**MEP1A Uncharacterized protein in Sus scrofa**

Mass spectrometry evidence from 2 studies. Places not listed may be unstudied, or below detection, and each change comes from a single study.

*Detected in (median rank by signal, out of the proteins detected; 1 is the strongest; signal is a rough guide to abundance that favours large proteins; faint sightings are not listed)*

* ileal contents | no. 40 of 270 (1 study)
* jejunum | no. 1400 of 3500 (1 study)
* ileum | no. 2200 of 3300 (1 study)

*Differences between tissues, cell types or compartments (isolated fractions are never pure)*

* jejunum vs proximal colon [gastrointestinal mucus of adult pig]: 1.4x higher (n=3)